# LDIP Voltage-dependent L-type calcium channel subunit in Arabidopsis thaliana

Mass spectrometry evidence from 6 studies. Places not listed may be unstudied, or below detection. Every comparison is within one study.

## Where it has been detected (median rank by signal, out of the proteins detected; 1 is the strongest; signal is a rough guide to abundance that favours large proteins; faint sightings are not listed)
* leaf trichomes — #63 of 940 (1 study)
* seed — #1200 of 7800 (1 study)
* root — #3200 of 4800 (1 study)
* seedling — #4300 of 6800 (1 study)

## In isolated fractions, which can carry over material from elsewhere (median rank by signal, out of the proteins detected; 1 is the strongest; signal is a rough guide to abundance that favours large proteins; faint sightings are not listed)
* seed, monosomes — #510 of 6300 (1 study)
* seed, polysomes — #660 of 5300 (1 study)

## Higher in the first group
* Cvi-0 vs Col-0, imbibed seeds, monosomal fraction — seeds of Arabidopsis thaliana accession Cvi-0 vs seeds of Arabidopsis thaliana accession Col-0 — 12-fold (n=3)
* Cvi-0 vs Col-0, imbibed seeds, polysomal fraction — seeds of Arabidopsis thaliana accession Cvi-0 vs seeds of Arabidopsis thaliana accession Col-0 — 6.7-fold (n=3)

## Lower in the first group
* imbibed (48 h) vs after-ripened seeds, monosomal fraction — seeds of Arabidopsis thaliana accession Col-0 — 5.6-fold (n=3)
* imbibed (48 h) vs freshly harvested seeds, polysomal fraction — seeds of Arabidopsis thaliana accession Col-0 — 7.2-fold (n=3)

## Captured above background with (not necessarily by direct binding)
* CASP1-TurboID vs plasma membrane TurboID (SYP122) — streptavidin pull-downs from roots of Arabidopsis thaliana seedlings fed biotin — 19-fold (n=3)